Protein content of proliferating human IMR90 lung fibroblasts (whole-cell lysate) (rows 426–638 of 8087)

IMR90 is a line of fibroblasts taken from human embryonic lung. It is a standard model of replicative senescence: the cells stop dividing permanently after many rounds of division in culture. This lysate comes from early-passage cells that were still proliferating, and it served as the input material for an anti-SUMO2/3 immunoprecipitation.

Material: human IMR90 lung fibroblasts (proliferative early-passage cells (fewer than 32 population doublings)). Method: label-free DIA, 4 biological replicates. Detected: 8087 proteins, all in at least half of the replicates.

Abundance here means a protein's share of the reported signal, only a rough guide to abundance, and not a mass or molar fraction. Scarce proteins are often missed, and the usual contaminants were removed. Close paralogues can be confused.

{"Symbol": "MAP1B", "Protein name": "Microtubule-associated protein 1B", "Amount (%)": 0.035}
{"Symbol": "ARPC5", "Protein name": "Actin-related protein 2/3 complex subunit 5", "Amount (%)": 0.034}
{"Symbol": "NAA16", "Protein name": "N-alpha-acetyltransferase 16, NatA auxiliary subunit", "Amount (%)": 0.034}
{"Symbol": "VPS26B", "Protein name": "Vacuolar protein sorting-associated protein 26B", "Amount (%)": 0.034}
{"Symbol": "RPL36AL", "Protein name": "Ribosomal protein eL42-like", "Amount (%)": 0.034}
{"Symbol": "DDX3X", "Protein name": "ATP-dependent RNA helicase DDX3X", "Amount (%)": 0.034}
{"Symbol": "ST13", "Protein name": "Hsc70-interacting protein", "Amount (%)": 0.034}
{"Symbol": "ABCF1", "Protein name": "ATP-binding cassette sub-family F member 1", "Amount (%)": 0.034}
{"Symbol": "ERP29", "Protein name": "Endoplasmic reticulum resident protein 29", "Amount (%)": 0.034}
{"Symbol": "MVP", "Protein name": "Major vault protein", "Amount (%)": 0.034}
{"Symbol": "CALM1/CALM2/CALM3", "Protein name": "Calmodulin-1", "Amount (%)": 0.034}
{"Symbol": "RBMX", "Protein name": "RNA-binding motif protein, X chromosome", "Amount (%)": 0.034}
{"Symbol": "MAP1A", "Protein name": "Microtubule-associated protein 1A", "Amount (%)": 0.034}
{"Symbol": "ZFYVE26", "Protein name": "Zinc finger FYVE domain-containing protein 26", "Amount (%)": 0.033}
{"Symbol": "HNRNPDL", "Protein name": "Heterogeneous nuclear ribonucleoprotein D-like", "Amount (%)": 0.033}
{"Symbol": "MYADM", "Protein name": "Myeloid-associated differentiation marker", "Amount (%)": 0.033}
{"Symbol": "RBBP7", "Protein name": "Histone-binding protein RBBP7", "Amount (%)": 0.033}
{"Symbol": "H2AC21", "Protein name": "Histone H2A type 2-B", "Amount (%)": 0.033}
{"Symbol": "PPP2R1A", "Protein name": "Serine/threonine-protein phosphatase 2A 65 kDa regulatory subunit A alpha isoform", "Amount (%)": 0.033}
{"Symbol": "STT3A", "Protein name": "Dolichyl-diphosphooligosaccharide--protein glycosyltransferase subunit STT3A", "Amount (%)": 0.033}
{"Symbol": "PSMA6", "Protein name": "Proteasome subunit alpha type-6", "Amount (%)": 0.033}
{"Symbol": "TXNRD1", "Protein name": "Thioredoxin reductase 1, cytoplasmic", "Amount (%)": 0.033}
{"Symbol": "CCT5", "Protein name": "T-complex protein 1 subunit epsilon", "Amount (%)": 0.033}
{"Symbol": "MARK2", "Protein name": "Serine/threonine-protein kinase MARK2", "Amount (%)": 0.032}
{"Symbol": "IPO5", "Protein name": "Importin-5", "Amount (%)": 0.032}
{"Symbol": "KHDRBS1", "Protein name": "KH domain-containing, RNA-binding, signal transduction-associated protein 1", "Amount (%)": 0.032}
{"Symbol": "MAPRE1", "Protein name": "Microtubule-associated protein RP/EB family member 1", "Amount (%)": 0.032}
{"Symbol": "HNRNPH3", "Protein name": "Heterogeneous nuclear ribonucleoprotein H3", "Amount (%)": 0.032}
{"Symbol": "NUMA1", "Protein name": "Nuclear mitotic apparatus protein 1", "Amount (%)": 0.032}
{"Symbol": "SRM", "Protein name": "Spermidine synthase", "Amount (%)": 0.032}
{"Symbol": "PRDX3", "Protein name": "Thioredoxin-dependent peroxide reductase, mitochondrial", "Amount (%)": 0.032}
{"Symbol": "UGDH", "Protein name": "UDP-glucose 6-dehydrogenase", "Amount (%)": 0.032}
{"Symbol": "PSMA4", "Protein name": "Proteasome subunit alpha type-4", "Amount (%)": 0.032}
{"Symbol": "EIF4G1", "Protein name": "Eukaryotic translation initiation factor 4 gamma 1", "Amount (%)": 0.032}
{"Symbol": "PA2G4", "Protein name": "Proliferation-associated protein 2G4", "Amount (%)": 0.032}
{"Symbol": "PEDS1-UBE2V1", "Protein name": "HCG2044781", "Amount (%)": 0.032}
{"Symbol": "GOT2", "Protein name": "Aspartate aminotransferase, mitochondrial", "Amount (%)": 0.031}
{"Symbol": "RPLP1", "Protein name": "Large ribosomal subunit protein P1", "Amount (%)": 0.031}
{"Symbol": "EIF5", "Protein name": "Eukaryotic translation initiation factor 5", "Amount (%)": 0.031}
{"Symbol": "COL6A1", "Protein name": "Collagen alpha-1(VI) chain", "Amount (%)": 0.031}
{"Symbol": "HSPH1", "Protein name": "Heat shock protein 105 kDa", "Amount (%)": 0.031}
{"Symbol": "SRSF7", "Protein name": "Serine/arginine-rich splicing factor 7", "Amount (%)": 0.031}
{"Symbol": "DYNLL1", "Protein name": "Dynein light chain 1, cytoplasmic", "Amount (%)": 0.031}
{"Symbol": "NUTF2", "Protein name": "Nuclear transport factor 2", "Amount (%)": 0.031}
{"Symbol": "FERMT2", "Protein name": "Fermitin family homolog 2", "Amount (%)": 0.031}
{"Symbol": "SOD1", "Protein name": "Superoxide dismutase [Cu-Zn]", "Amount (%)": 0.031}
{"Symbol": "UBR4", "Protein name": "E3 ubiquitin-protein ligase UBR4", "Amount (%)": 0.03}
{"Symbol": "TOLLIP", "Protein name": "Toll-interacting protein", "Amount (%)": 0.03}
{"Symbol": "DDX1", "Protein name": "ATP-dependent RNA helicase DDX1", "Amount (%)": 0.03}
{"Symbol": "COPB1", "Protein name": "Coatomer subunit beta", "Amount (%)": 0.03}
{"Symbol": "AP2B1", "Protein name": "AP-2 complex subunit beta", "Amount (%)": 0.03}
{"Symbol": "COL1A2", "Protein name": "Collagen alpha-2(I) chain", "Amount (%)": 0.03}
{"Symbol": "IGF2BP1", "Protein name": "Insulin-like growth factor 2 mRNA-binding protein 1", "Amount (%)": 0.03}
{"Symbol": "AHCY", "Protein name": "Adenosylhomocysteinase", "Amount (%)": 0.03}
{"Symbol": "RRBP1", "Protein name": "Ribosome-binding protein 1", "Amount (%)": 0.03}
{"Symbol": "ATP2B4", "Protein name": "Plasma membrane calcium-transporting ATPase 4", "Amount (%)": 0.03}
{"Symbol": "TMED10", "Protein name": "Transmembrane emp24 domain-containing protein 10", "Amount (%)": 0.03}
{"Symbol": "EHD1", "Protein name": "EH domain-containing protein 1", "Amount (%)": 0.03}
{"Symbol": "TRIM28", "Protein name": "Transcription intermediary factor 1-beta", "Amount (%)": 0.03}
{"Symbol": "RCN1", "Protein name": "Reticulocalbin-1", "Amount (%)": 0.03}
{"Symbol": "PRKAR1A", "Protein name": "cAMP-dependent protein kinase type I-alpha regulatory subunit", "Amount (%)": 0.03}
{"Symbol": "EIF3F", "Protein name": "Eukaryotic translation initiation factor 3 subunit F", "Amount (%)": 0.03}
{"Symbol": "RANBP1", "Protein name": "Ran-specific GTPase-activating protein", "Amount (%)": 0.03}
{"Symbol": "EIF4G3", "Protein name": "Eukaryotic translation initiation factor 4 gamma 3", "Amount (%)": 0.03}
{"Symbol": "TUFM", "Protein name": "Elongation factor Tu, mitochondrial", "Amount (%)": 0.03}
{"Symbol": "C1QBP", "Protein name": "Complement component 1 Q subcomponent-binding protein, mitochondrial", "Amount (%)": 0.03}
{"Symbol": "U2AF2", "Protein name": "Splicing factor U2AF 65 kDa subunit", "Amount (%)": 0.03}
{"Symbol": "SEPTIN10", "Protein name": "Septin-10", "Amount (%)": 0.029}
{"Symbol": "ECPAS", "Protein name": "Proteasome adapter and scaffold protein ECM29", "Amount (%)": 0.029}
{"Symbol": "CTSB", "Protein name": "Cathepsin B", "Amount (%)": 0.029}
{"Symbol": "CACYBP", "Protein name": "Calcyclin-binding protein", "Amount (%)": 0.029}
{"Symbol": "PRMT1", "Protein name": "Protein arginine N-methyltransferase 1", "Amount (%)": 0.029}
{"Symbol": "PDLIM7", "Protein name": "PDZ and LIM domain protein 7", "Amount (%)": 0.029}
{"Symbol": "SNRPGP15/SNRPG", "Protein name": "Putative small nuclear ribonucleoprotein G-like protein 15", "Amount (%)": 0.029}
{"Symbol": "SRSF1", "Protein name": "Serine/arginine-rich splicing factor 1", "Amount (%)": 0.029}
{"Symbol": "BUD13", "Protein name": "BUD13 homolog", "Amount (%)": 0.028}
{"Symbol": "ELAVL1", "Protein name": "ELAV-like protein 1", "Amount (%)": 0.028}
{"Symbol": "PSMA5", "Protein name": "Proteasome subunit alpha type-5", "Amount (%)": 0.028}
{"Symbol": "ATL3", "Protein name": "Atlastin-3", "Amount (%)": 0.028}
{"Symbol": "CTSD", "Protein name": "Cathepsin D", "Amount (%)": 0.028}
{"Symbol": "MIOS", "Protein name": "GATOR2 complex protein MIOS", "Amount (%)": 0.028}
{"Symbol": "HSPA1A/HSPA1B", "Protein name": "Heat shock 70 kDa protein 1A", "Amount (%)": 0.028}
{"Symbol": "DST", "Protein name": "Dystonin", "Amount (%)": 0.028}
{"Symbol": "SUGT1", "Protein name": "Protein SGT1 homolog", "Amount (%)": 0.028}
{"Symbol": "PRPF8", "Protein name": "Pre-mRNA-processing-splicing factor 8", "Amount (%)": 0.028}
{"Symbol": "COPG1", "Protein name": "Coatomer subunit gamma-1", "Amount (%)": 0.028}
{"Symbol": "PSMD2", "Protein name": "26S proteasome non-ATPase regulatory subunit 2", "Amount (%)": 0.028}
{"Symbol": "PRDX5", "Protein name": "Peroxiredoxin-5, mitochondrial", "Amount (%)": 0.028}
{"Symbol": "SNRPD2", "Protein name": "Small nuclear ribonucleoprotein Sm D2", "Amount (%)": 0.028}
{"Symbol": "RPL36", "Protein name": "Large ribosomal subunit protein eL36", "Amount (%)": 0.028}
{"Symbol": "OAT", "Protein name": "Ornithine aminotransferase, mitochondrial", "Amount (%)": 0.028}
{"Symbol": "TGM2", "Protein name": "Protein-glutamine gamma-glutamyltransferase 2", "Amount (%)": 0.027}
{"Symbol": "CAND1", "Protein name": "Cullin-associated NEDD8-dissociated protein 1", "Amount (%)": 0.027}
{"Symbol": "PRKDC", "Protein name": "DNA-dependent protein kinase catalytic subunit", "Amount (%)": 0.027}
{"Symbol": "MYDGF", "Protein name": "Myeloid-derived growth factor", "Amount (%)": 0.027}
{"Symbol": "SNRPD3", "Protein name": "Small nuclear ribonucleoprotein Sm D3", "Amount (%)": 0.027}
{"Symbol": "RPL37A", "Protein name": "Large ribosomal subunit protein eL43", "Amount (%)": 0.027}
{"Symbol": "FN1", "Protein name": "Fibronectin", "Amount (%)": 0.027}
{"Symbol": "FH", "Protein name": "Fumarate hydratase, mitochondrial", "Amount (%)": 0.027}
{"Symbol": "PXMP2", "Protein name": "Peroxisomal membrane protein 2", "Amount (%)": 0.027}
{"Symbol": "RPN2", "Protein name": "Dolichyl-diphosphooligosaccharide--protein glycosyltransferase subunit 2", "Amount (%)": 0.027}
{"Symbol": "SLC25A5", "Protein name": "ADP/ATP translocase 2", "Amount (%)": 0.027}
{"Symbol": "ACTR1A", "Protein name": "Alpha-centractin", "Amount (%)": 0.027}
{"Symbol": "MAT2A", "Protein name": "S-adenosylmethionine synthase isoform type-2", "Amount (%)": 0.027}
{"Symbol": "SSB", "Protein name": "Lupus La protein", "Amount (%)": 0.027}
{"Symbol": "HSPA6", "Protein name": "Heat shock 70 kDa protein 6", "Amount (%)": 0.027}
{"Symbol": "SSR1", "Protein name": "Translocon-associated protein subunit alpha", "Amount (%)": 0.027}
{"Symbol": "SUMO3", "Protein name": "Small ubiquitin-related modifier 3", "Amount (%)": 0.027}
{"Symbol": "TUT4", "Protein name": "Terminal uridylyltransferase 4", "Amount (%)": 0.027}
{"Symbol": "NEXN", "Protein name": "Nexilin", "Amount (%)": 0.027}
{"Symbol": "PHGDH", "Protein name": "D-3-phosphoglycerate dehydrogenase", "Amount (%)": 0.026}
{"Symbol": "PSMC3", "Protein name": "26S proteasome regulatory subunit 6A", "Amount (%)": 0.026}
{"Symbol": "NIBAN2", "Protein name": "Protein Niban 2", "Amount (%)": 0.026}
{"Symbol": "RHOT2", "Protein name": "Mitochondrial Rho GTPase 2", "Amount (%)": 0.026}
{"Symbol": "MAPK1", "Protein name": "Mitogen-activated protein kinase 1", "Amount (%)": 0.026}
{"Symbol": "RPL29", "Protein name": "Large ribosomal subunit protein eL29", "Amount (%)": 0.026}
{"Symbol": "CLUH", "Protein name": "Clustered mitochondria protein homolog", "Amount (%)": 0.026}
{"Symbol": "FDPS", "Protein name": "Farnesyl pyrophosphate synthase", "Amount (%)": 0.026}
{"Symbol": "EIF3C", "Protein name": "Eukaryotic translation initiation factor 3 subunit C", "Amount (%)": 0.026}
{"Symbol": "FABP5", "Protein name": "Fatty acid-binding protein 5", "Amount (%)": 0.026}
{"Symbol": "ANP32B", "Protein name": "Acidic leucine-rich nuclear phosphoprotein 32 family member B", "Amount (%)": 0.026}
{"Symbol": "RDX", "Protein name": "Radixin", "Amount (%)": 0.026}
{"Symbol": "SMARCC1", "Protein name": "SWI/SNF complex subunit SMARCC1", "Amount (%)": 0.025}
{"Symbol": "YWHAH", "Protein name": "14-3-3 protein eta", "Amount (%)": 0.025}
{"Symbol": "IPO9", "Protein name": "Importin-9", "Amount (%)": 0.025}
{"Symbol": "FTH1", "Protein name": "Ferritin heavy chain", "Amount (%)": 0.025}
{"Symbol": "RARS1", "Protein name": "Arginine--tRNA ligase, cytoplasmic", "Amount (%)": 0.025}
{"Symbol": "PDLIM1", "Protein name": "PDZ and LIM domain protein 1", "Amount (%)": 0.025}
{"Symbol": "EIF3A", "Protein name": "Eukaryotic translation initiation factor 3 subunit A", "Amount (%)": 0.025}
{"Symbol": "RALA", "Protein name": "Ras-related protein Ral-A", "Amount (%)": 0.025}
{"Symbol": "CD151", "Protein name": "CD151 antigen", "Amount (%)": 0.025}
{"Symbol": "TPD52L2", "Protein name": "Tumor protein D54", "Amount (%)": 0.025}
{"Symbol": "HDLBP", "Protein name": "Vigilin", "Amount (%)": 0.025}
{"Symbol": "HSPA1L", "Protein name": "Heat shock 70 kDa protein 1-like", "Amount (%)": 0.025}
{"Symbol": "ITGA2", "Protein name": "Integrin alpha-2", "Amount (%)": 0.025}
{"Symbol": "ATAD3A", "Protein name": "ATPase family AAA domain-containing protein 3A", "Amount (%)": 0.025}
{"Symbol": "ETF1", "Protein name": "Eukaryotic peptide chain release factor subunit 1", "Amount (%)": 0.025}
{"Symbol": "PRPS2", "Protein name": "Ribose-phosphate pyrophosphokinase 2", "Amount (%)": 0.025}
{"Symbol": "CAMK2D", "Protein name": "Calcium/calmodulin-dependent protein kinase type II subunit delta", "Amount (%)": 0.025}
{"Symbol": "FBL", "Protein name": "rRNA 2'-O-methyltransferase fibrillarin", "Amount (%)": 0.025}
{"Symbol": "IMPDH2", "Protein name": "Inosine-5'-monophosphate dehydrogenase 2", "Amount (%)": 0.025}
{"Symbol": "PSMB4", "Protein name": "Proteasome subunit beta type-4", "Amount (%)": 0.025}
{"Symbol": "PAFAH1B2", "Protein name": "Platelet-activating factor acetylhydrolase IB subunit alpha2", "Amount (%)": 0.025}
{"Symbol": "TRIO", "Protein name": "Triple functional domain protein", "Amount (%)": 0.025}
{"Symbol": "PSMD1", "Protein name": "26S proteasome non-ATPase regulatory subunit 1", "Amount (%)": 0.025}
{"Symbol": "FGFR1", "Protein name": "Fibroblast growth factor receptor 1", "Amount (%)": 0.025}
{"Symbol": "PSMB2", "Protein name": "Proteasome subunit beta type-2", "Amount (%)": 0.025}
{"Symbol": "SSR4", "Protein name": "Translocon-associated protein subunit delta", "Amount (%)": 0.024}
{"Symbol": "MATR3", "Protein name": "Matrin-3", "Amount (%)": 0.024}
{"Symbol": "MYOF", "Protein name": "Myoferlin", "Amount (%)": 0.024}
{"Symbol": "DCN", "Protein name": "Decorin", "Amount (%)": 0.024}
{"Symbol": "TUBB2A", "Protein name": "Tubulin beta-2A chain", "Amount (%)": 0.024}
{"Symbol": "RALY", "Protein name": "RNA-binding protein Raly", "Amount (%)": 0.024}
{"Symbol": "HNRNPR", "Protein name": "Heterogeneous nuclear ribonucleoprotein R", "Amount (%)": 0.024}
{"Symbol": "PLD3", "Protein name": "5'-3' exonuclease PLD3", "Amount (%)": 0.024}
{"Symbol": "ATXN2", "Protein name": "Ataxin 2", "Amount (%)": 0.024}
{"Symbol": "TXNDC17", "Protein name": "Thioredoxin domain-containing protein 17", "Amount (%)": 0.024}
{"Symbol": "PPP2CB", "Protein name": "Serine/threonine-protein phosphatase 2A catalytic subunit beta isoform", "Amount (%)": 0.024}
{"Symbol": "SHMT2", "Protein name": "Serine hydroxymethyltransferase, mitochondrial", "Amount (%)": 0.024}
{"Symbol": "KPNA3", "Protein name": "Importin subunit alpha-4", "Amount (%)": 0.024}
{"Symbol": "CDC42BPA", "Protein name": "Serine/threonine-protein kinase MRCK alpha", "Amount (%)": 0.024}
{"Symbol": "GLG1", "Protein name": "Golgi apparatus protein 1", "Amount (%)": 0.024}
{"Symbol": "PSMD8", "Protein name": "26S proteasome non-ATPase regulatory subunit 8", "Amount (%)": 0.024}
{"Symbol": "SEC22B", "Protein name": "Vesicle-trafficking protein SEC22b", "Amount (%)": 0.024}
{"Symbol": "RANGAP1", "Protein name": "Ran GTPase-activating protein 1", "Amount (%)": 0.024}
{"Symbol": "KRT18", "Protein name": "Keratin, type I cytoskeletal 18", "Amount (%)": 0.024}
{"Symbol": "NUP50", "Protein name": "Nuclear pore complex protein Nup50", "Amount (%)": 0.024}
{"Symbol": "GNAI2", "Protein name": "Guanine nucleotide-binding protein G(i) subunit alpha-2", "Amount (%)": 0.024}
{"Symbol": "KHSRP", "Protein name": "Far upstream element-binding protein 2", "Amount (%)": 0.024}
{"Symbol": "PDLIM5", "Protein name": "PDZ and LIM domain protein 5", "Amount (%)": 0.024}
{"Symbol": "COL6A2", "Protein name": "Collagen alpha-2(VI) chain", "Amount (%)": 0.024}
{"Symbol": "CLTA", "Protein name": "Clathrin light chain A", "Amount (%)": 0.024}
{"Symbol": "GMPS", "Protein name": "GMP synthase [glutamine-hydrolyzing]", "Amount (%)": 0.023}
{"Symbol": "PSMB6", "Protein name": "Proteasome subunit beta type-6", "Amount (%)": 0.023}
{"Symbol": "CTBP2", "Protein name": "C-terminal-binding protein 2", "Amount (%)": 0.023}
{"Symbol": "EIF3B", "Protein name": "Eukaryotic translation initiation factor 3 subunit B", "Amount (%)": 0.023}
{"Symbol": "PELP1", "Protein name": "Proline-, glutamic acid- and leucine-rich protein 1", "Amount (%)": 0.023}
{"Symbol": "A0A1W2PNV4", "Protein name": "Actin-related protein 2/3 complex subunit 1A", "Amount (%)": 0.023}
{"Symbol": "EIF2S1", "Protein name": "Eukaryotic translation initiation factor 2 subunit 1", "Amount (%)": 0.023}
{"Symbol": "SEC31A", "Protein name": "Protein transport protein Sec31A", "Amount (%)": 0.023}
{"Symbol": "PEPD", "Protein name": "Xaa-Pro dipeptidase", "Amount (%)": 0.023}
{"Symbol": "GSPT1", "Protein name": "Eukaryotic peptide chain release factor GTP-binding subunit ERF3A", "Amount (%)": 0.023}
{"Symbol": "AP2M1", "Protein name": "AP-2 complex subunit mu", "Amount (%)": 0.023}
{"Symbol": "MTHFD2", "Protein name": "Bifunctional methylenetetrahydrofolate dehydrogenase/cyclohydrolase, mitochondrial", "Amount (%)": 0.023}
{"Symbol": "ATIC", "Protein name": "Bifunctional purine biosynthesis protein ATIC", "Amount (%)": 0.023}
{"Symbol": "PSMD6", "Protein name": "26S proteasome non-ATPase regulatory subunit 6", "Amount (%)": 0.023}
{"Symbol": "BSG", "Protein name": "Basigin", "Amount (%)": 0.023}
{"Symbol": "NUCKS1", "Protein name": "Nuclear ubiquitous casein and cyclin-dependent kinase substrate 1", "Amount (%)": 0.023}
{"Symbol": "HNRNPA0", "Protein name": "Heterogeneous nuclear ribonucleoprotein A0", "Amount (%)": 0.023}
{"Symbol": "PAFAH1B3", "Protein name": "Platelet-activating factor acetylhydrolase IB subunit alpha1", "Amount (%)": 0.023}
{"Symbol": "LIMS2", "Protein name": "LIM and senescent cell antigen-like-containing domain protein 2", "Amount (%)": 0.023}
{"Symbol": "PSMA3", "Protein name": "Proteasome subunit alpha type-3", "Amount (%)": 0.023}
{"Symbol": "IQGAP2", "Protein name": "Ras GTPase-activating-like protein IQGAP2", "Amount (%)": 0.023}
{"Symbol": "HINT1", "Protein name": "Adenosine 5'-monophosphoramidase HINT1", "Amount (%)": 0.023}
{"Symbol": "GLO1", "Protein name": "Lactoylglutathione lyase", "Amount (%)": 0.023}
{"Symbol": "RAB1B", "Protein name": "Ras-related protein Rab-1B", "Amount (%)": 0.023}
{"Symbol": "LIMS1", "Protein name": "LIM and senescent cell antigen-like-containing domain protein 1", "Amount (%)": 0.023}
{"Symbol": "PYGL", "Protein name": "Glycogen phosphorylase, liver form", "Amount (%)": 0.023}
{"Symbol": "EHD3", "Protein name": "EH domain-containing protein 3", "Amount (%)": 0.023}
{"Symbol": "RAB2A", "Protein name": "Ras-related protein Rab-2A", "Amount (%)": 0.023}
{"Symbol": "EIF3L", "Protein name": "Eukaryotic translation initiation factor 3 subunit L", "Amount (%)": 0.022}
{"Symbol": "UBE2D3", "Protein name": "Ubiquitin-conjugating enzyme E2 D3", "Amount (%)": 0.022}
{"Symbol": "PSMC5", "Protein name": "26S proteasome regulatory subunit 8", "Amount (%)": 0.022}
{"Symbol": "EMP3", "Protein name": "Epithelial membrane protein 3", "Amount (%)": 0.022}
{"Symbol": "EFTUD2", "Protein name": "116 kDa U5 small nuclear ribonucleoprotein component", "Amount (%)": 0.022}
{"Symbol": "SNX3", "Protein name": "Sorting nexin-3", "Amount (%)": 0.022}
{"Symbol": "CSDE1", "Protein name": "Cold shock domain-containing protein E1", "Amount (%)": 0.022}
{"Symbol": "PGRMC1", "Protein name": "Membrane-associated progesterone receptor component 1", "Amount (%)": 0.022}
{"Symbol": "ARPC1B", "Protein name": "Actin-related protein 2/3 complex subunit 1B", "Amount (%)": 0.022}
{"Symbol": "ARCN1", "Protein name": "Coatomer subunit delta", "Amount (%)": 0.022}
{"Symbol": "HDGF", "Protein name": "Hepatoma-derived growth factor", "Amount (%)": 0.022}
{"Symbol": "HYOU1", "Protein name": "Hypoxia up-regulated protein 1", "Amount (%)": 0.022}
{"Symbol": "NPTN", "Protein name": "Neuroplastin", "Amount (%)": 0.022}